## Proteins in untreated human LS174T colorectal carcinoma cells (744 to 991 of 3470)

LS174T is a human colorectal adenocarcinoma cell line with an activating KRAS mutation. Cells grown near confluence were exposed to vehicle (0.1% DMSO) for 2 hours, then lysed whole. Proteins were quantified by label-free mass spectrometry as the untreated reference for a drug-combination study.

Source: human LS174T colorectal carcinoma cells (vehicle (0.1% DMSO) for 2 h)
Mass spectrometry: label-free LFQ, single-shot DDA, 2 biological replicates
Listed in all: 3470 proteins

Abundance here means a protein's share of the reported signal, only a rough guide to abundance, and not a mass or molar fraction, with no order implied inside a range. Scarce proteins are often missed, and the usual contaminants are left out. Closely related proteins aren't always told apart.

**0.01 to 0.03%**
ABCB1 (ATP-dependent translocase ABCB1) [P08183]; ABHD10 (Palmitoyl-protein thioesterase ABHD10, mitochondrial) [Q9NUJ1]; ACAD9 (Complex I assembly factor ACAD9, mitochondrial) [Q9H845]; ACIN1 (Apoptotic chromatin condensation inducer in the nucleus) [Q9UKV3]; ACO1 (Cytoplasmic aconitate hydratase) [P21399]; ACP1 (Low molecular weight phosphotyrosine protein phosphatase) [P24666]; ACTR1A (Alpha-centractin) [P61163]; AKR1B1 (Aldo-keto reductase family 1 member B1) [P15121]; ALCAM (CD166 antigen) [Q13740]; ARPC3 (Actin-related protein 2/3 complex subunit 3) [O15145]; ARPC4 (Actin-related protein 2/3 complex subunit 4) [P59998]; ARPC5 (Actin-related protein 2/3 complex subunit 5) [O15511]; ATP5F1D (ATP synthase F(1) complex subunit delta, mitochondrial) [P30049]; ATP5PF (ATP synthase peripheral stalk subunit F6, mitochondrial) [P18859]; BAG6 (Large proline-rich protein BAG6) [P46379]; BCAP31 (B-cell receptor-associated protein 31) [P51572]; BLMH (Bleomycin hydrolase) [Q13867]; BLVRB (Flavin reductase (NADPH)) [P30043]; BPNT1 (3'(2'),5'-bisphosphate nucleotidase 1) [O95861]; BRIX1 (Ribosome biogenesis protein BRX1 homolog) [Q8TDN6]; BZW1 (eIF5-mimic protein 2) [Q7L1Q6]; BZW2 (eIF5-mimic protein 1) [Q9Y6E2]; CALU (Calumenin) [O43852].
CAPZA2 (F-actin-capping protein subunit alpha-2) [P47755]; CD44 (CD44 antigen) [P16070]; CHCHD3 (MICOS complex subunit MIC19) [Q9NX63]; CIAPIN1 (Anamorsin) [Q6FI81]; CKAP4 (Cytoskeleton-associated protein 4) [Q07065]; CLTA (Clathrin light chain A) [P09496]; CMBL (Carboxymethylenebutenolidase homolog) [Q96DG6]; CMPK1 (UMP-CMP kinase) [P30085]; CNBP (CCHC-type zinc finger nucleic acid binding protein) [P62633]; COMT (Catechol O-methyltransferase) [P21964]; COX5B (Cytochrome c oxidase subunit 5B, mitochondrial) [P10606]; COX6B1 (Cytochrome c oxidase subunit 6B1) [P14854]; CRYBG1 (Beta/gamma crystallin domain-containing protein 1) [Q9Y4K1]; CSTB (Cystatin-B) [P04080]; CSTF2 (Cleavage stimulation factor subunit 2) [P33240]; CTSB (Cathepsin B) [P07858]; CTSC (Dipeptidyl peptidase 1) [P53634]; CYB5A (Cytochrome b5) [P00167]; DAZAP1 (DAZ-associated protein 1) [Q96EP5]; DCTN1 (Dynactin subunit 1) [Q14203]; DCTN2 (Dynactin subunit 2) [Q13561]; DDT/DDTL (D-dopachrome decarboxylase) [P30046]; DDX19A (ATP-dependent RNA helicase DDX19A) [Q9NUU7].
DHFR (Dihydrofolate reductase) [P00374]; DIS3 (Exosome complex exonuclease RRP44) [Q9Y2L1]; DKC1 (H/ACA ribonucleoprotein complex subunit DKC1) [O60832]; DLAT (Dihydrolipoyllysine-residue acetyltransferase component of pyruvate dehydrogenase complex, mitochondrial) [P10515]; DLST (Dihydrolipoyllysine-residue succinyltransferase component of 2-oxoglutarate dehydrogenase complex, mitochondrial) [P36957]; DNAJA2 (DnaJ homolog subfamily A member 2) [O60884]; DNAJC7 (DnaJ homolog subfamily C member 7) [Q99615]; DNM2 (Dynamin-2) [P50570]; DNPH1 (5-hydroxymethyl-dUMP N-hydrolase) [O43598]; DPEP1 (Dipeptidase 1) [P16444]; ECI1 (Enoyl-CoA delta isomerase 1, mitochondrial) [P42126]; ECPAS (Proteasome adapter and scaffold protein ECM29) [Q5VYK3]; EIF2S2 (Eukaryotic translation initiation factor 2 subunit 2) [P20042]; EIF3G (Eukaryotic translation initiation factor 3 subunit G) [O75821]; EIF3J (Eukaryotic translation initiation factor 3 subunit J) [O75822]; ELAC2 (Zinc phosphodiesterase ELAC protein 2) [Q9BQ52]; ELOC (Elongin-C) [Q15369]; EML4 (Echinoderm microtubule-associated protein-like 4) [Q9HC35]; EPHX1 (Epoxide hydrolase 1) [P07099]; EPS8L3 (Epidermal growth factor receptor kinase substrate 8-like protein 3) [Q8TE67]; ERP44 (Endoplasmic reticulum resident protein 44) [Q9BS26]; FAM120A (Constitutive coactivator of PPAR-gamma-like protein 1) [Q9NZB2]; FAU (Ubiquitin-like FUBI-ribosomal protein eS30 fusion protein) [P62861].
FKBP3 (Peptidyl-prolyl cis-trans isomerase FKBP3) [Q00688]; GEMIN5 (Gem-associated protein 5) [Q8TEQ6]; GLRX3 (Glutaredoxin-3) [O76003]; GNB2 (Guanine nucleotide-binding protein G(I)/G(S)/G(T) subunit beta-2) [P62879]; GNPDA1 (Glucosamine-6-phosphate deaminase 1) [P46926]; GNPNAT1 (Glucosamine 6-phosphate N-acetyltransferase) [Q96EK6]; GPD2 (Glycerol-3-phosphate dehydrogenase, mitochondrial) [P43304]; GRB2 (Growth factor receptor-bound protein 2) [P62993]; GRHPR (Glyoxylate reductase/hydroxypyruvate reductase) [Q9UBQ7]; GRPEL1 (GrpE protein homolog 1, mitochondrial) [Q9HAV7]; GRSF1 (G-rich sequence factor 1) [Q12849]; GSS (Glutathione synthetase) [P48637]; HARS1 (Histidine--tRNA ligase, cytoplasmic) [P12081]; HAT1 (Histone acetyltransferase type B catalytic subunit) [O14929]; HCFC1 (Host cell factor 1) [P51610]; HEXB (Beta-hexosaminidase subunit beta) [P07686]; HK2 (Hexokinase-2) [P52789]; HLA-A (HLA class I histocompatibility antigen, A alpha chain) [P04439]; HMGB3 (High mobility group protein B3) [O15347]; HNRNPDL (Heterogeneous nuclear ribonucleoprotein D-like) [O14979]; HNRNPH2 (Heterogeneous nuclear ribonucleoprotein H2) [P55795]; HOOK1 (Protein Hook homolog 1) [Q9UJC3]; HPRT1 (Hypoxanthine-guanine phosphoribosyltransferase) [P00492].
HSPA4L (Heat shock 70 kDa protein 4L) [O95757]; HUWE1 (E3 ubiquitin-protein ligase HUWE1) [Q7Z6Z7]; IPO4 (Importin-4) [Q8TEX9]; IRF2BP2 (Interferon regulatory factor 2-binding protein 2) [Q7Z5L9]; ITGB4 (Integrin beta-4) [P16144]; ITPA (Inosine triphosphate pyrophosphatase) [Q9BY32]; JPT2 (Jupiter microtubule associated homolog 2) [Q9H910]; KPNA4 (Importin subunit alpha-3) [O00629]; LAD1 (Ladinin-1) [O00515]; LETM1 (Mitochondrial proton/calcium exchanger protein) [O95202]; LMO7 (LIM domain only protein 7) [Q8WWI1]; LRBA (Lipopolysaccharide-responsive and beige-like anchor protein) [P50851]; LRRC47 (Leucine-rich repeat-containing protein 47) [Q8N1G4]; MAGOHB (Protein mago nashi homolog 2) [Q96A72]; MAP2K1 (Dual specificity mitogen-activated protein kinase kinase 1) [Q02750]; MAPK1 (Mitogen-activated protein kinase 1) [P28482]; MARS1 (Methionine--tRNA ligase, cytoplasmic) [P56192]; MCCC2 (Methylcrotonoyl-CoA carboxylase beta chain, mitochondrial) [Q9HCC0]; ME1 (NADP-dependent malic enzyme) [P48163]; ME2 (NAD-dependent malic enzyme, mitochondrial) [P23368]; MLEC (Malectin) [Q14165]; MRPL12 (Large ribosomal subunit protein bL12m) [P52815]; MRPL13 (Large ribosomal subunit protein uL13m) [Q9BYD1].
MRTO4 (mRNA turnover protein 4 homolog) [Q9UKD2]; MTA2 (Metastasis-associated protein MTA2) [O94776]; MTAP (S-methyl-5'-thioadenosine phosphorylase) [Q13126]; MTCH2 (Mitochondrial carrier homolog 2) [Q9Y6C9]; MTHFD1L (Monofunctional C1-tetrahydrofolate synthase, mitochondrial) [Q6UB35]; MTPN (Myotrophin) [P58546]; MTREX (Exosome RNA helicase MTR4) [P42285]; MUC13 (Mucin-13) [Q9H3R2]; MYBBP1A (Myb-binding protein 1A) [Q9BQG0]; MYO1B (Unconventional myosin-Ib) [O43795]; MYO1D (Unconventional myosin-Id) [O94832]; NAA15 (N-alpha-acetyltransferase 15, NatA auxiliary subunit) [Q9BXJ9]; NAP1L4 (Nucleosome assembly protein 1-like 4) [Q99733]; NAPA (Alpha-soluble NSF attachment protein) [P54920]; NAT10 (RNA cytidine acetyltransferase) [Q9H0A0]; NAXE (NAD(P)H-hydrate epimerase) [Q8NCW5]; NCAPD2 (Condensin complex subunit 1) [Q15021]; NDUFS1 (NADH-ubiquinone oxidoreductase 75 kDa subunit, mitochondrial) [P28331]; NFXL1 (NF-X1-type zinc finger protein NFXL1) [Q6ZNB6]; NOP2 (28S rRNA (cytosine(4447)-C(5))-methyltransferase) [P46087]; NSFL1C (NSFL1 cofactor p47) [Q9UNZ2]; NUP155 (Nuclear pore complex protein Nup155) [O75694]; NUTF2 (Nuclear transport factor 2) [P61970].
OAT (Ornithine aminotransferase, mitochondrial) [P04181]; OGDH (2-oxoglutarate dehydrogenase complex component E1) [Q02218]; OPA1 (Dynamin-like GTPase OPA1, mitochondrial) [O60313]; OTUB1 (Ubiquitin thioesterase OTUB1) [Q96FW1]; OXCT1 (Succinyl-CoA:3-ketoacid coenzyme A transferase 1, mitochondrial) [P55809]; PABPN1 (Polyadenylate-binding protein 2) [Q86U42]; PAFAH1B1 (Platelet-activating factor acetylhydrolase IB subunit beta) [P43034]; PAPSS1 (Bifunctional 3'-phosphoadenosine 5'-phosphosulfate synthase 1) [O43252]; PCK2 (Phosphoenolpyruvate carboxykinase [GTP], mitochondrial) [Q16822]; PCMT1 (Protein-L-isoaspartate(D-aspartate) O-methyltransferase) [P22061]; PCNP (PEST proteolytic signal-containing nuclear protein) [Q8WW12]; PDCD5 (Programmed cell death protein 5) [O14737]; PDHA1 (Pyruvate dehydrogenase E1 component subunit alpha, somatic form, mitochondrial) [P08559]; PDXK (Pyridoxal kinase) [O00764]; PFKM (ATP-dependent 6-phosphofructokinase, muscle type) [P08237]; PGAM5 (Serine/threonine-protein phosphatase PGAM5, mitochondrial) [Q96HS1]; PLS3 (Plastin-3) [P13797]; PMPCA (Mitochondrial-processing peptidase subunit alpha) [Q10713]; PMPCB (Mitochondrial-processing peptidase subunit beta) [O75439]; PNPT1 (Polyribonucleotide nucleotidyltransferase 1, mitochondrial) [Q8TCS8]; POLR2H (DNA-directed RNA polymerases I, II, and III subunit RPABC3) [P52434]; PPID (Peptidyl-prolyl cis-trans isomerase D) [Q08752]; PRKAR2A (cAMP-dependent protein kinase type II-alpha regulatory subunit) [P13861].
PRMT5 (Protein arginine N-methyltransferase 5) [O14744]; PSMA2 (Proteasome subunit alpha type-2) [P25787]; PSMB3 (Proteasome subunit beta type-3) [P49720]; PSMB6 (Proteasome subunit beta type-6) [P28072]; PSMB7 (Proteasome subunit beta type-7) [Q99436]; PSMD14 (26S proteasome non-ATPase regulatory subunit 14) [O00487]; PSMD8 (26S proteasome non-ATPase regulatory subunit 8) [P48556]; PSME3 (Proteasome activator complex subunit 3) [P61289]; RAB2A (Ras-related protein Rab-2A) [P61019]; RAB5C (Ras-related protein Rab-5C) [P51148]; RAB6A (Ras-related protein Rab-6A) [P20340]; RAB7A (Ras-related protein Rab-7a) [P51149]; RAE1 (mRNA export factor RAE1) [P78406]; RAP1B/RAP1BL (Ras-related protein Rap-1b) [P61224]; RBM39 (RNA-binding protein 39) [Q14498]; RBM4 (RNA-binding protein 4) [Q9BWF3]; RBM47 (RNA-binding protein 47) [A0AV96]; RBM8A (RNA-binding protein 8A) [Q9Y5S9]; RPA1 (Replication protein A 70 kDa DNA-binding subunit) [P27694]; RPL31 (Large ribosomal subunit protein eL31) [P62899]; RPL36AL/RPL36A (Ribosomal protein eL42-like) [Q969Q0]; RPL39P5/RPL39 (Putative ribosomal protein eL39-like 5) [Q59GN2]; RPLP1 (Large ribosomal subunit protein P1) [P05386].
RPN2 (Dolichyl-diphosphooligosaccharide--protein glycosyltransferase subunit 2) [P04844]; RPS23 (Small ribosomal subunit protein uS12) [P62266]; RPS29 (Small ribosomal subunit protein uS14) [P62273]; RPS6KA1 (Ribosomal protein S6 kinase alpha-1) [Q15418]; RRBP1 (Ribosome-binding protein 1) [Q9P2E9]; RRM2 (Ribonucleoside-diphosphate reductase subunit M2) [P31350]; RTN4 (Reticulon-4) [Q9NQC3]; RTRAF (RNA transcription, translation and transport factor protein) [Q9Y224]; S100A11 (Protein S100-A11) [P31949]; SAFB (Scaffold attachment factor B1) [Q15424]; SAFB2 (Scaffold attachment factor B2) [Q14151]; SDF4 (45 kDa calcium-binding protein) [Q9BRK5]; SEC13 (Protein SEC13 homolog) [P55735]; SFXN1 (Sideroflexin-1) [Q9H9B4]; SHMT1 (Serine hydroxymethyltransferase, cytosolic) [P34896]; SKP1 (S-phase kinase-associated protein 1) [P63208]; SLC25A11 (Mitochondrial 2-oxoglutarate/malate carrier protein) [Q02978]; SLC25A24 (Mitochondrial adenyl nucleotide antiporter SLC25A24) [Q6NUK1]; SLC7A5 (Large neutral amino acids transporter small subunit 1) [Q01650]; SMARCA5 (SWI/SNF-related matrix-associated actin-dependent regulator of chromatin subfamily A member 5) [O60264]; SMC3 (Structural maintenance of chromosomes protein 3) [Q9UQE7]; SMC4 (Structural maintenance of chromosomes protein 4) [Q9NTJ3]; SNRNP40 (U5 small nuclear ribonucleoprotein 40 kDa protein) [Q96DI7].
SNRPA1 (U2 small nuclear ribonucleoprotein A') [P09661]; SNRPC (U1 small nuclear ribonucleoprotein C) [P09234]; SQSTM1 (Sequestosome-1) [Q13501]; SRPK1 (SRSF protein kinase 1) [Q96SB4]; SRSF9 (Serine/arginine-rich splicing factor 9) [Q13242]; STAT1 (Signal transducer and activator of transcription 1-alpha/beta) [P42224]; SUB1 (Activated RNA polymerase II transcriptional coactivator p15) [P53999]; SUCLG1 (Succinate--CoA ligase [ADP/GDP-forming] subunit alpha, mitochondrial) [P53597]; SUMO2/SUMO4 (Small ubiquitin-related modifier 2) [P61956]; TARDBP (TAR DNA-binding protein 43) [Q13148]; TES (Testin) [Q9UGI8]; THOP1 (Thimet oligopeptidase) [P52888]; TIMM13 (Mitochondrial import inner membrane translocase subunit Tim13) [Q9Y5L4]; TIMM44 (Mitochondrial import inner membrane translocase subunit TIM44) [O43615]; TMED10 (Transmembrane emp24 domain-containing protein 10) [P49755]; TMED9 (Transmembrane emp24 domain-containing protein 9) [Q9BVK6]; TNS4 (Tensin-4) [Q8IZW8]; TOMM22 (Mitochondrial import receptor subunit TOM22 homolog) [Q9NS69]; TOMM40 (Mitochondrial import receptor subunit TOM40 homolog) [O96008]; TOMM70 (Mitochondrial import receptor subunit TOM70) [O94826]; TPD52L2 (Tumor protein D54) [O43399]; TPM1 (Tropomyosin alpha-1 chain) [P09493]; TRIM25 (E3 ubiquitin/ISG15 ligase TRIM25) [Q14258].
TRMT112 (Multifunctional methyltransferase subunit TRM112-like protein) [Q9UI30]; TSFM (Elongation factor Ts, mitochondrial) [P43897]; TWF1 (Twinfilin-1) [Q12792]; TXLNA (Alpha-taxilin) [P40222]; TXNDC12 (Thioredoxin domain-containing protein 12) [O95881]; TXNDC17 (Thioredoxin domain-containing protein 17) [Q9BRA2]; TXNRD1 (Thioredoxin reductase 1, cytoplasmic) [Q16881]; TYMS (Thymidylate synthase) [P04818]; U2SURP (U2 snRNP-associated SURP motif-containing protein) [O15042]; UBE2D3/UBE2D2 (Ubiquitin-conjugating enzyme E2 D3) [P61077]; UBE2K (Ubiquitin-conjugating enzyme E2 K) [P61086]; UBE2M (NEDD8-conjugating enzyme Ubc12) [P61081]; UBE2V2 (Ubiquitin-conjugating enzyme E2 variant 2) [Q15819]; UBR4 (E3 ubiquitin-protein ligase UBR4) [Q5T4S7]; UCHL5 (Ubiquitin carboxyl-terminal hydrolase isozyme L5) [Q9Y5K5]; UGP2 (UTP--glucose-1-phosphate uridylyltransferase) [Q16851]; XRN2 (5'-3' exoribonuclease 2) [Q9H0D6]; YBX3 (Y-box-binding protein 3) [P16989].